**Leucine-rich repeat-containing protein 75A (Lrrc75a), Mus musculus**

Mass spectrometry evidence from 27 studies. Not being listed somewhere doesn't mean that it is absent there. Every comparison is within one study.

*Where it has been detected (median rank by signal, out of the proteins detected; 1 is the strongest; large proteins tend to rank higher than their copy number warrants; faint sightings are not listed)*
- colon epithelial cells	no. 3900 of 7300 (2 studies)
- colon	no. 4500 of 8800 (3 studies, 4300 to 6300)
- sciatic nerve	no. 4000 of 7000 (3 studies, 3400 to 4700)
- prefrontal cortex	no. 3900 of 6400 (1 study)
- NIH-3T3 cells	no. 4000 of 6200 (2 studies, 3300 to 4700)
- brain	no. 4500 of 6700 (7 studies, 3300 to 6600)
- cerebral cortex	no. 4600 of 7200 (3 studies, 3000 to 5000)
- BV-2 cells	no. 5200 of 8100 (1 study)
- testis	no. 5600 of 8900 (2 studies, 4900 to 6300)
- glomeruli	no. 6500 of 9700 (1 study)
- kidney	no. 7100 of 11000 (1 study)

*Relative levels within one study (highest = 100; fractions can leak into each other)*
- sciatic nerve 100, dorsal root ganglion 38, dorsal spinal cord 23

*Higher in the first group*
- brain of C57BL/6J mice; 4 weeks vs 1 week of age: 1.9× (n=9)

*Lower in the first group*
- CD19+ B cells sorted from lymph nodes of adult C57BL/6 mice; LPS and IL-4 (24 h) vs naive: quantified only in naive (n=3)
- B cells purified from lymph nodes of adult C57BL/6 mice; anti-CD40 (40 h) vs naive: quantified only in naive (n=3)
- B cells purified from lymph nodes of adult C57BL/6 mice; anti-IgM + anti-CD40 (40 h) vs naive: quantified only in naive (n=3)
- B cells purified from lymph nodes of adult C57BL/6 mice; anti-IgM + anti-CD40 + IL-4 (40 h) vs naive: 3.4× (n=3)
- B cells purified from lymph nodes of adult C57BL/6 mice; anti-IgM + IL-4 (40 h) vs naive: 3× (n=3)
- immortalized adult-derived mouse microglial (IMG) cells; LPS (24 h) vs untreated, in Kdm5b knockout cells: 1.6× (n=3)